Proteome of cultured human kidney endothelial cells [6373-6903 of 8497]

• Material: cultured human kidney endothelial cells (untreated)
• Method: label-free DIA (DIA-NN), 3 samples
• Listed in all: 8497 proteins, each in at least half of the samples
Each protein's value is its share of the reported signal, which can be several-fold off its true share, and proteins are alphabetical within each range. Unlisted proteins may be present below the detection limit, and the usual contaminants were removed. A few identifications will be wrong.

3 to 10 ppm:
Lysosomal cobalamin transporter ABCD4 (ABCD4); Tyrosine-protein kinase ABL1 (ABL1); Tyrosine-protein kinase ABL2 (ABL2); Ankyrin repeat- and BTB/POZ domain-containing protein 3 (ABTB3); Acyl-CoA dehydrogenase family member 11 (ACAD11); Long-chain-fatty-acid--CoA ligase 5 (ACSL5); Actin-related protein 5 (ACTR5); Actin-related protein 6 (ACTR6).
Activin receptor type-1 (ACVR1); Probable inactive tRNA-specific adenosine deaminase-like protein 3 (ADAT3); Adenylate cyclase type 6 (ADCY6); Adhesion G protein-coupled receptor A2 (ADGRA2); AF4/FMR2 family member 1 (AFF1); Aftiphilin (AFTPH); Transcription factor Gibbin (AHDC1); Ferroptosis suppressor protein 1 (AIFM2).
AFG2-interacting ribosome maturation factor (AIRIM); Dol-P-Glc:Glc(2)Man(9)GlcNAc(2)-PP-Dol alpha-1,2-glucosyltransferase (ALG10/ALG10B); Activating molecule in BECN1-regulated autophagy protein 1 (AMBRA1); Angiomotin-like protein 2 (AMOTL2); Angiopoietin-related protein 2 (ANGPTL2); Ankyrin-3 (ANK3); Ankyrin repeat domain-containing protein 27 (ANKRD27); Amyloid-beta A4 precursor protein-binding family A member 2 (APBA2).
Amyloid beta precursor protein binding family B member 1 (APBB1); Brefeldin A-inhibited guanine nucleotide-exchange protein 3 (ARFGEF3); Arginase-2, mitochondrial (ARG2); Rho GTPase-activating protein 21 (ARHGAP21); Rho GTPase-activating protein 32 (ARHGAP32); Rho guanine nucleotide exchange factor 37 (ARHGEF37); AT-rich interactive domain-containing protein 2 (ARID2); ARL14 effector protein (ARL14EP).
Sarcoplasmic/endoplasmic reticulum calcium ATPase regulator ARLN (ARLN); Armadillo-like helical domain-containing protein 3 (ARMH3); Beta-arrestin-2 (ARRB2); Ankyrin repeat and SOCS box protein 9 (ASB9); Cyclic AMP-dependent transcription factor ATF-6 beta (ATF6B); Autophagy-related protein 2 homolog A (ATG2A); Ataxin-1 (ATXN1); B9 domain-containing protein 1 (B9D1).
B9 domain-containing protein 2 (B9D2); BBSome complex member BBS2 (BBS2); Cholinesterase (BCHE); B-cell CLL/lymphoma 7 protein family member B (BCL7B); BolA-like protein 3 (BOLA3); Peregrin (BRPF1); BSD domain-containing protein 1 (BSDC1); BTB/POZ domain-containing protein 10 (BTBD10).
BTB/POZ domain-containing protein 19 (BTBD19); 18S rRNA (guanine-N(7))-methyltransferase (BUD23); Uncharacterized protein C11orf96 (C11orf96); C1GALT1-specific chaperone 1 (C1GALT1C1); Uncharacterized protein C1orf122 (C1orf122); Mitochondrial protein C2orf69 (C2orf69); Complement C3 (C3); Uncharacterized protein C3orf38 (C3orf38).
UPF0415 protein C7orf25 (C7orf25); Carbonic anhydrase 5B, mitochondrial (CA5B); Voltage-dependent L-type calcium channel subunit beta-3 (CACNB3); Cell adhesion molecule 1 (CADM1); Calcium-dependent secretion activator 2 (CADPS2); Calcium-binding and coiled-coil domain-containing protein 1 (CALCOCO1); Caspase recruitment domain-containing protein 10 (CARD10); Carnosine N-methyltransferase (CARNMT1).
Protein CASC3 (CASC3); Coiled-coil domain-containing protein 186 (CCDC186); Coiled-coil domain-containing protein 40 (CCDC40); Coiled-coil domain-containing protein 97 (CCDC97); G2/mitotic-specific cyclin-B1 (CCNB1); Cyclin-L1 (CCNL1); Cyclin-T2 (CCNT2); Cytidine deaminase (CDA).
Codanin-1 (CDAN1); Hsp90 co-chaperone Cdc37-like 1 (CDC37L1); Cadherin-11 (CDH11); Mitochondrial tRNA methylthiotransferase CDK5RAP1 (CDK5RAP1); Centrosomal protein of 192 kDa (CEP192); Centrosome-associated protein CEP250 (CEP250); Complement factor H (CFH); Chromatin assembly factor 1 subunit A (CHAF1A).
Chromatin assembly factor 1 subunit B (CHAF1B); Coiled-coil-helix-coiled-coil-helix domain-containing protein 5 (CHCHD5); Serine/threonine-protein kinase Chk1 (CHEK1); Cysteine-rich hydrophobic domain-containing protein 2 (CHIC2); Chromosome transmission fidelity protein 18 homolog (CHTF18); Cap-specific mRNA (nucleoside-2'-O-)-methyltransferase 2 (CMTR2); CCR4-NOT transcription complex subunit 6 (CNOT6); Collagen alpha-2(VI) chain (COL6A2).
Atypical kinase COQ8B, mitochondrial (COQ8B); Copine-8 (CPNE8); Capping protein-inhibiting regulator of actin dynamics (CRACD); CREB-regulated transcription coactivator 3 (CRTC3); Beta/gamma crystallin domain-containing protein 1 (CRYBG1); Cysteine and glycine-rich protein 2 (CSRP2); Alpha-catulin (CTNNAL1); Transmembrane ascorbate-dependent reductase CYB561 (CYB561).
Neuferricin (CYB5D2); NADH-cytochrome b5 reductase 2 (CYB5R2); Cytochrome b5 reductase 4 (CYB5R4); Cytochrome b-245 chaperone 1 (CYBC1); Cytochrome P450 2U1 (CYP2U1); Disheveled-associated activator of morphogenesis 1 (DAAM1); DDB1- and CUL4-associated factor 11 (DCAF11); DCN1-like protein 4 (DCUN1D4).
ATP-dependent RNA helicase DDX55 (DDX55); Probable ATP-dependent RNA helicase DDX59 (DDX59); Probable ATP-dependent RNA helicase DDX60-like (DDX60L); C-myc promoter-binding protein (DENND4A); DENN domain-containing protein 4B (DENND4B); DENN domain-containing protein 5A (DENND5A); Deubiquitinase DESI2 (DESI2); DNA fragmentation factor subunit beta (DFFB).
Microprocessor complex subunit DGCR8 (DGCR8); Diacylglycerol kinase theta (DGKQ); Dehydrogenase/reductase SDR family member 13 (DHRS13); 2-oxoadipate dehydrogenase complex component E1 (DHTKD1); Putative pre-mRNA-splicing factor ATP-dependent RNA helicase DHX32 (DHX32); Probable ATP-dependent RNA helicase DHX35 (DHX35); Protein diaphanous homolog 3 (DIAPH3); Distal membrane-arm assembly complex protein 2 (DMAC2).
Dystrophin (DMD); Dystrophia myotonica WD repeat-containing protein (DMWD); DmX-like protein 2 (DMXL2); DnaJ homolog subfamily A member 4 (DNAJA4); DNA (cytosine-5)-methyltransferase 3A (DNMT3A); Dolichyldiphosphatase 1 (DOLPP1); Protein DOP1B (DOP1B); 2-(3-amino-3-carboxypropyl)histidine synthase subunit 2 (DPH2).
Diphthine--ammonia ligase (DPH6); Dipeptidyl peptidase 8 (DPP8); Probable C-mannosyltransferase DPY19L4 (DPY19L4); Dihydropyrimidine dehydrogenase [NADP(+)] (DPYD); DNA damage-regulated autophagy modulator protein 2 (DRAM2); Dystrobrevin alpha (DTNA); tRNA-dihydrouridine(16/17) synthase [NAD(P)(+)]-like (DUS1L); Dual specificity protein phosphatase 14 (DUSP14).
Cytoplasmic dynein 2 heavy chain 1 (DYNC2H1); ELL-associated factor 1 (EAF1); Receptor-binding cancer antigen expressed on SiSo cells (EBAG9); EEF1A lysine methyltransferase 1 (EEF1AKMT1); BRCA2-interacting transcriptional repressor EMSY (EMSY); Beta-enolase (ENO3); Histone acetyltransferase p300 (EP300); Ephrin type-B receptor 1 (EPHB1).
Protein C-ets-1 (ETS1); Protein eva-1 homolog A (EVA1A); Protein EVI2B (EVI2B); Ena/VASP-like protein (EVL); Exostosin-like 3 (EXTL3); Protein FAM76B (FAM76B); F-box/LRR-repeat protein 15 (FBXL15); F-box/LRR-repeat protein 19 (FBXL19).
F-box/LRR-repeat protein 20 (FBXL20); F-box only protein 28 (FBXO28); F-box/SPRY domain-containing protein 1 (FBXO45); Ferry endosomal RAB5 effector complex subunit 3 (FERRY3); GRB2-associated-binding protein 2 (GAB2); Gamma-aminobutyric acid receptor-associated protein (GABARAP/GABARAPL2/GABARAPL1); Gamma-aminobutyric acid receptor-associated protein-like 1 (GABARAPL1); Polypeptide N-acetylgalactosaminyltransferase 10 (GALNT10).
Gigaxonin (GAN); Growth arrest-specific protein 6 (GAS6); Lysophospholipase D GDPD1 (GDPD1); GDP-D-glucose phosphorylase 1 (GDPGP1); Glutamine--fructose-6-phosphate aminotransferase [isomerizing] 2 (GFPT2); Transcriptional activator GLI3 (GLI3); Glioma pathogenesis-related protein 1 (GLIPR1); Glucocorticoid modulatory element-binding protein 1 (GMEB1).
Guanine nucleotide-binding protein subunit alpha-12 (GNA12); N-acetylglucosamine-1-phosphotransferase subunits alpha/beta (GNPTAB); G patch domain-containing protein 2 (GPATCH2); G patch domain-containing protein 4 (GPATCH4); Protein GPR108 (GPR108); G protein-regulated inducer of neurite outgrowth 1 (GPRIN1); G protein pathway suppressor 2 (GPS2); Glutathione peroxidase 7 (GPX7).
General transcription factor IIH subunit 5 (GTF2H5); General transcription factor 3C polypeptide 6 (GTF3C6); GTP-binding protein 8 (GTPBP8); Very-long-chain (3R)-3-hydroxyacyl-CoA dehydratase 2 (HACD2); Histone deacetylase 4 (HDAC4); Histone deacetylase 8 (HDAC8); HEAT repeat-containing protein 5A (HEATR5A); HEAT repeat-containing protein 6 (HEATR6).
Probable helicase with zinc finger domain (HELZ); Adenosine 5'-monophosphoramidase HINT3 (HINT3); Abasic site processing protein HMCES (HMCES); SWI/SNF-related matrix-associated actin-dependent regulator of chromatin subfamily E member 1-related (HMG20B); Histamine N-methyltransferase (HNMT); Protein Hook homolog 2 (HOOK2); Homeobox protein Hox-A5 (HOXA5); 4-hydroxyphenylpyruvate dioxygenase-like protein (HPDL).
Putative heat shock protein HSP 90-alpha A4 (HSP90AA4P); DNA-binding protein inhibitor ID-1 (ID1); Iduronate 2-sulfatase (IDS); Interferon-induced helicase C domain-containing protein 1 (IFIH1); Antiviral innate immune response effector IFIT1 (IFIT1); Interferon-induced transmembrane protein 2 (IFITM2); Intraflagellar transport protein 70A (IFT70A/IFT70B); Intraflagellar transport protein 74 homolog (IFT74).
Intraflagellar transport protein 81 homolog (IFT81); Interleukin-17 receptor C (IL17RC); L-amino-acid oxidase (IL4I1); Interferon regulatory factor 2 (IRF2); Iron-sulfur cluster assembly 1 homolog, mitochondrial (ISCA1); Integrin alpha-11 (ITGA11); Protein Jade-3 (JADE3); Protein jagged-1 (JAG1).
Histone acetyltransferase KAT8 (KAT8); Kelch repeat and BTB domain-containing protein 4 (KBTBD4); BTB/POZ domain-containing protein KCTD15 (KCTD15); BTB/POZ domain-containing protein KCTD17 (KCTD17); Lysine-specific demethylase 4A (KDM4A); Lysine-specific demethylase 5A (KDM5A); Sickle tail protein homolog (KIAA1217); Kinesin-like protein KIF14 (KIF14).
Kelch domain-containing protein 4 (KLHDC4); Kelch-like protein 11 (KLHL11); Kelch-like protein 42 (KLHL42); Histone-lysine N-methyltransferase 2A (KMT2A); Histone-lysine N-methyltransferase 2D (KMT2D); Lysine-rich nucleolar protein 1 (KNOP1); KICSTOR complex protein kaptin (KPTN); Laminin subunit alpha-2 (LAMA2).
Laminin subunit beta-3 (LAMB3); Protein LBH (LBH); Low-density lipoprotein receptor (LDLR); LETM1 domain-containing protein 1 (LETMD1); Endothelial lipase (LIPG); Lysosomal cobalamin transport escort protein LMBD1 (LMBRD1); LIM and cysteine-rich domains protein 1 (LMCD1); Protein LRATD2 (LRATD2).
Leucine-rich repeat and calponin homology domain-containing protein 2 (LRCH2); Leucine-rich repeat-containing protein 42 (LRRC42); Volume-regulated anion channel subunit LRRC8E (LRRC8E); LysM and putative peptidoglycan-binding domain-containing protein 3 (LYSMD3); Dual specificity mitogen-activated protein kinase kinase 7 (MAP2K7); Mitogen-activated protein kinase 11 (MAPK11); Target of rapamycin complex 2 subunit MAPKAP1 (MAPKAP1); Mitogen-activated protein kinase-binding protein 1 (MAPKBP1).
E3 ubiquitin-protein ligase MARCHF3 (MARCHF3); Methionine--tRNA ligase, mitochondrial (MARS2); Mediator of RNA polymerase II transcription subunit 11 (MED11); Mediator of RNA polymerase II transcription subunit 13-like (MED13L); Mediator of RNA polymerase II transcription subunit 21 (MED21); Mediator of RNA polymerase II transcription subunit 4 (MED4); Mediator of RNA polymerase II transcription subunit 9 (MED9); Myocyte-specific enhancer factor 2C (MEF2C).
Tyrosine-protein kinase Mer (MERTK); 12S rRNA N(4)-cytidine methyltransferase METTL15 (METTL15); tRNA N(3)-cytidine methyltransferase METTL2A (METTL2A); rRNA N(6)-adenosine-methyltransferase METTL5 (METTL5); Major facilitator superfamily domain-containing protein 12 (MFSD12); Major facilitator superfamily domain-containing protein 8 (MFSD8); MAX gene-associated protein (MGA); Alpha-1,3-mannosyl-glycoprotein 4-beta-N-acetylglucosaminyltransferase A (MGAT4A).
E3 ubiquitin-protein ligase MIB1 (MIB1); E3 ubiquitin-protein ligase MIB2 (MIB2); Mitochondrial dynamics protein MIEF1 (MIEF1); MIT domain-containing protein 1 (MITD1); MAP kinase-interacting serine/threonine-protein kinase 2 (MKNK2); Malonyl-CoA decarboxylase, mitochondrial (MLYCD); MOB kinase activator 3A (MOB3A); Molybdopterin synthase catalytic subunit (MOCS2).
rRNA methyltransferase 1, mitochondrial (MRM1); Large ribosomal subunit protein mL52 (MRPL52); Myocardin-related transcription factor A (MRTFA); Methylsterol monooxygenase 1 (MSMO1); Mitochondrial fission regulator 1 (MTFR1); Phosphatidylinositol-3,5-bisphosphate 3-phosphatase MTMR3 (MTMR3); Mitochondrial transcription rescue factor 1 (MTRES1); Microtubule-associated tumor suppressor 1 (MTUS1).
Metaxin-3 (MTX3); Unconventional myosin-XIX (MYO19); N-alpha-acetyltransferase 80 (NAA80); N-acylneuraminate-9-phosphatase (NANP); Neurobeachin (NBEA); Next to BRCA1 gene 1 protein (NBR1); Condensin-2 complex subunit G2 (NCAPG2); Condensin-2 complex subunit H2 (NCAPH2).
Nuclear receptor coactivator 4 (NCOA4); Serine/threonine-protein kinase Nek3 (NEK3); Nuclear envelope integral membrane protein 1 (NEMP1); Transcriptional repressor NF-X1 (NFX1); NF-kappa-B-activating protein (NKAP); NACHT, LRR and PYD domains-containing protein 2 (NLRP2); Nephrocystin-3 (NPHP3); GATOR1 complex protein NPRL3 (NPRL3).
Nuclear receptor subfamily 2 group C member 2 (NR2C2); Histone-lysine N-methyltransferase NSD2 (NSD2); Protein FAN (NSMAF); Non-structural maintenance of chromosomes element 1 homolog (NSMCE1); Non-structural maintenance of chromosomes element 4 homolog A (NSMCE4A); 28S rRNA (cytosine-C(5))-methyltransferase (NSUN5); Nucleotide triphosphate diphosphatase NUDT15 (NUDT15); Kinetochore protein Nuf2 (NUF2).
Outer dense fiber protein 2 (ODF2); Olfactomedin-like protein 3 (OLFML3); Origin recognition complex subunit 4 (ORC4); ORM1-like protein 3 (ORMDL3); ATPase PAAT (PAAT); PAN2-PAN3 deadenylation complex catalytic subunit PAN2 (PAN2); PAN2-PAN3 deadenylation complex subunit PAN3 (PAN3); Pantothenate kinase 2, mitochondrial (PANK2).
Pannexin-1 (PANX1); Presenilin-associated rhomboid-like protein, mitochondrial (PARL); Protein mono-ADP-ribosyltransferase PARP10 (PARP10); Probable proline--tRNA ligase, mitochondrial (PARS2); Phenazine biosynthesis-like domain-containing protein (PBLD); Protocadherin gamma-C3 (PCDHGC3); Protein-L-isoaspartate O-methyltransferase domain-containing protein 2 (PCMTD2); Pecanex-like protein 3 (PCNX3).
Myomegalin (PDE4DIP); Peptide deformylase, mitochondrial (PDF); [Pyruvate dehydrogenase (acetyl-transferring)] kinase isozyme 1, mitochondrial (PDK1); [Pyruvate dehydrogenase (acetyl-transferring)] kinase isozyme 2, mitochondrial (PDK2); All trans-polyprenyl-diphosphate synthase PDSS2 (PDSS2); Peroxisomal trans-2-enoyl-CoA reductase (PECR); Peroxisomal ATPase PEX6 (PEX6); GPI inositol-deacylase (PGAP1).
PHD finger protein 1 (PHF1); Phosphorylase b kinase regulatory subunit alpha, skeletal muscle isoform (PHKA1); Pleckstrin homology-like domain family A member 1 (PHLDA1); Phosphatidylinositol 4-kinase type 2-beta (PI4K2B); E3 SUMO-protein ligase PIAS1 (PIAS1); GPI-anchor transamidase component PIGU (PIGU); Phosphatidylinositol 4,5-bisphosphate 3-kinase catalytic subunit beta isoform (PIK3CB); Membrane-associated phosphatidylinositol transfer protein 1 (PITPNM1).
E3 ubiquitin-protein ligase Praja-2 (PJA2); Cytosolic phospholipase A2 gamma (PLA2G4C); Phospholipase A and acyltransferase 3 (PLAAT3); Inactive phospholipase C-like protein 1 (PLCL1); Inactive phospholipase C-like protein 2 (PLCL2); Pleckstrin homology domain-containing family A member 3 (PLEKHA3); Serine/threonine-protein kinase PLK1 (PLK1); Phospholipid phosphatase 2 (PLPP2).
Plasmalemma vesicle-associated protein (PLVAP); Polyamine-modulated factor 1 (PMF1); Mismatch repair endonuclease PMS2 (PMS2); DNA polymerase delta subunit 4 (POLD4); DNA polymerase epsilon subunit 4 (POLE4); DNA-directed RNA polymerase III subunit RPC10 (POLR3K); Protein O-linked-mannose beta-1,4-N-acetylglucosaminyltransferase 2 (POMGNT2); Protein O-mannosyl-transferase 1 (POMT1).
Periostin (POSTN); Protection of telomeres protein 1 (POT1); Putative beta-actin-like protein 3 (POTEKP); POU domain, class 2, transcription factor 1 (POU2F1); Protein phosphatase 1 regulatory subunit 37 (PPP1R37); 5'-AMP-activated protein kinase subunit beta-2 (PRKAB2); Protein kinase C epsilon type (PRKCE); Serine/threonine-protein kinase D1 (PRKD1).
Pre-mRNA-splicing factor 18 (PRPF18); Proline-rich protein 12 (PRR12); Exopolyphosphatase PRUNE1 (PRUNE1); Pentatricopeptide repeat-containing protein 1, mitochondrial (PTCD1); Receptor-type tyrosine-protein phosphatase eta (PTPRJ); Pseudouridylate synthase PUS7L (PUS7L); Queuosine 5'-phosphate N-glycosylase/hydrolase (QNG1); R3H domain-containing protein 1 (R3HDM1).
Rab-3A-interacting protein (RAB3IP); Ras-related protein Rab-6B (RAB6B); Rab-like protein 2A (RABL2A/RABL2B); Rac GTPase-activating protein 1 (RACGAP1); Cell cycle checkpoint protein RAD1 (RAD1); Rap guanine nucleotide exchange factor 6 (RAPGEF6); Ras association domain-containing protein 8 (RASSF8); RB1-inducible coiled-coil protein 1 (RB1CC1).
Recombining binding protein suppressor of hairless (RBPJ); RNA-binding protein with multiple splicing 2 (RBPMS2/RBPMS); Roquin-1 (RC3H1); RCC1 domain-containing protein 1 (RCCD1); Retinol dehydrogenase 10 (RDH10); Receptor expression-enhancing protein 6 (REEP6); DNA-binding protein RFX5 (RFX5); Regulator of G-protein signaling 20 (RGS20).
Inactive rhomboid protein 2 (RHBDF2); Rho-related GTP-binding protein RhoF (RHOF); Guanine nucleotide exchange factor subunit RIC1 (RIC1); Ribosomal oxygenase 2 (RIOX2); Zinc finger protein Rlf (RLF); Ribonuclease pancreatic (RNASE1); E3 ubiquitin-protein ligase RNF13 (RNF13); E3 ubiquitin-protein ligase NRDP1 (RNF41).
Retinitis pigmentosa 9 protein (RP9); RPA-interacting protein (RPAIN); Putative RNA polymerase II subunit B1 CTD phosphatase RPAP2 (RPAP2); Ribosomal protein S6 kinase delta-1 (RPS6KC1); Pseudouridylate synthase RPUSD4, mitochondrial (RPUSD4); RNA polymerase I-specific transcription initiation factor RRN3 (RRN3); Serine/Arginine-related protein 53 (RSRC1); Rhotekin (RTKN).
Retinoic acid receptor RXR-beta (RXRB); Protein Smaug homolog 1 (SAMD4A); Histone deacetylase complex subunit SAP30 (SAP30); Scavenger receptor class A member 3 (SCARA3); Syndecan-3 (SDC3); Epimerase family protein SDR39U1 (SDR39U1); P-selectin (SELP); Semaphorin-3A (SEMA3A).
Semaphorin-3F (SEMA3F); Sentrin-specific protease 6 (SENP6); Pigment epithelium-derived factor (SERPINF1); Histone-lysine N-methyltransferase SETDB1 (SETDB1); Histone-lysine N-methyltransferase SETMAR (SETMAR); Phosphatidylcholine:ceramide cholinephosphotransferase 1 (SGMS1); SH3 domain-binding protein 2 (SH3BP2); SH3 domain-binding protein 5 (SH3BP5).
Reduced folate transporter (SLC19A1); Sodium-dependent phosphate transporter 1 (SLC20A1); Solute carrier family 25 member 16 (SLC25A16); Mitoferrin-2 (SLC25A28); Mitochondrial nicotinamide adenine dinucleotide transporter SLC25A51 (SLC25A51); Equilibrative nucleoside transporter 3 (SLC29A3); Solute carrier family 2, facilitated glucose transporter member 8 (SLC2A8); Slit homolog 2 protein (SLIT2).
Sarcolemmal membrane-associated protein (SLMAP); Structural maintenance of chromosomes protein 5 (SMC5); Telomerase-binding protein EST1A (SMG6); Small integral membrane protein 8 (SMIM8); Cyclic GMP-AMP phosphodiesterase SMPDL3A (SMPDL3A); Sorting nexin-13 (SNX13); Sorting nexin-14 (SNX14); Sorting nexin-21 (SNX21).
Transcription factor SOX-17 (SOX17); Transcription factor SOX-4 (SOX4); Transcription factor Sp1 (SP1); Transcription factor Sp3 (SP3); Sperm-associated antigen 1 (SPAG1); Spermatogenesis-associated protein 33 (SPATA33); Sphingosine kinase 2 (SPHK2); SPRY domain-containing protein 3 (SPRYD3).
Squalene monooxygenase (SQLE); Serine/arginine-rich splicing factor 8 (SRSF8); Beta-galactoside alpha-2,6-sialyltransferase 1 (ST6GAL1); Alpha-N-acetyl-neuraminyl-2,3-beta-galactosyl-1,3-N-acetyl-galactosaminide alpha-2,6-sialyltransferase (ST6GALNAC4); START domain-containing protein 10 (STARD10); StAR-related lipid transfer protein 5 (STARD5); STEAP1 protein (STEAP1); Stromal interaction molecule 2 (STIM2).
Steryl-sulfatase (STS); Syntaxin-11 (STX11); STAGA complex 65 subunit gamma (SUPT7L); Small vasohibin-binding protein (SVBP); Syncoilin (SYNC); Synaptotagmin-11 (SYT11); Transcriptional adapter 1 (TADA1); Transcription initiation factor TFIID subunit 12 (TAF12).
Transcription initiation factor TFIID subunit 6 (TAF6); Transport and Golgi organization protein 6 homolog (TANGO6); tRNA (guanosine(18)-2'-O)-methyltransferase TARBP1 (TARBP1); Threonine aspartase 1 (TASP1); Tax1-binding protein 1 (TAX1BP1); TBC1 domain family member 7 (TBC1D7); TBC1 domain family member 8B (TBC1D8B); TBC1 domain family member 9 (TBC1D9).
Transcription factor 20 (TCF20); Transcription factor E2-alpha (TCF3); Transcription elongation factor, mitochondrial (TEFM); Testis-expressed protein 2 (TEX2); Probable tRNA(His) guanylyltransferase (THG1L); Thrombospondin type-1 domain-containing protein 1 (THSD1); Mitochondrial import inner membrane translocase subunit Tim10 B (TIMM10B); Metalloproteinase inhibitor 3 (TIMP3).
Talin-2 (TLN2); Endosomal/lysosomal proton channel TMEM175 (TMEM175); Transmembrane protein 177 (TMEM177); Transmembrane protein 185B (TMEM185B); Insulin-like growth factor-binding protein 3 receptor (TMEM219); Transmembrane protein 39B (TMEM39B); Transmembrane protein 59 (TMEM59); Tropomodulin-2 (TMOD2).
Thymosin beta-15A (TMSB15A/TMSB15B); Transmembrane and ubiquitin-like domain-containing protein 2 (TMUB2); BTB/POZ domain-containing adapter for CUL3-mediated RhoA degradation protein 2 (TNFAIP1); Tumor necrosis factor receptor superfamily member 10D (TNFRSF10D); Tumor necrosis factor receptor superfamily member 1A (TNFRSF1A); Tumor necrosis factor receptor superfamily member 6B (TNFRSF6B); Activated CDC42 kinase 1 (TNK2); Trinucleotide repeat-containing gene 6A protein (TNRC6A).
Tonsoku-like protein (TONSL); DNA topoisomerase 3-beta-1 (TOP3B); Protein-tyrosine sulfotransferase 1 (TPST1); E3 ubiquitin-protein ligase TRIM13 (TRIM13); E3 ubiquitin-protein ligase TRIM38 (TRIM38); E3 ubiquitin-protein ligase TRIM41 (TRIM41); Tripartite motif-containing protein 46 (TRIM46); tRNA dimethylallyltransferase (TRIT1).
tRNA methyltransferase 10 homolog A (TRMT10A); Hamartin (TSC1); Tau-tubulin kinase 1 (TTBK1); Thioredoxin domain-containing protein 11 (TXNDC11); Ubiquitin-conjugating enzyme E2 C (UBE2C); Ubiquitin-conjugating enzyme E2 J2 (UBE2J2); E3 ubiquitin-protein ligase UBR3 (UBR3); BRCA1-A complex subunit RAP80 (UIMC1).
Protein unc-93 homolog B1 (UNC93B1); Ubiquinol-cytochrome-c reductase complex assembly factor 3 (UQCC3); Upstream stimulatory factor 1 (USF1); UDP-glucuronic acid decarboxylase 1 (UXS1); Vang-like protein 1 (VANGL1); VPS9 domain-containing protein 1 (VPS9D1); Serine/threonine-protein kinase VRK3 (VRK3); WASH complex subunit 2C (WASHC2C).
WD repeat-containing protein 19 (WDR19); Integrator complex assembly factor WDR73 (WDR73); Sialate:O-sulfotransferase 1 (WSCD1); Protein WWC2 (WWC2); DNA repair protein complementing XP-A cells (XPA); Endoribonuclease YbeY (YBEY); YEATS domain-containing protein 4 (YEATS4); Ubiquitin thioesterase OTU1 (YOD1).
E3 SUMO-protein ligase ZBED1 (ZBED1); Zinc finger and BTB domain-containing protein 2 (ZBTB2); Zinc finger and BTB domain-containing protein 21 (ZBTB21); Zinc finger CCHC domain-containing protein 2 (ZCCHC2); Zinc finger CCHC domain-containing protein 9 (ZCCHC9); Palmitoyltransferase ZDHHC14 (ZDHHC14); AN1-type zinc finger protein 3 (ZFAND3); Zinc finger Y-chromosomal protein (ZFY/ZFX).
Protrudin (ZFYVE27); Zinc finger protein with KRAB and SCAN domains 1 (ZKSCAN1); Zinc finger MYM-type protein 2 (ZMYM2); Zinc finger protein 143 (ZNF143); Zinc finger protein 521 (ZNF521); Zinc finger protein 574 (ZNF574); Zinc finger protein 740 (ZNF740); Zinc-regulated GTPase metalloprotein activator 1F (ZNG1F/ZNG1A).
Zinc finger HIT domain-containing protein 3 (ZNHIT3); Box C/D snoRNA protein 1 (ZNHIT6); Protein zyg-11 homolog B (ZYG11B).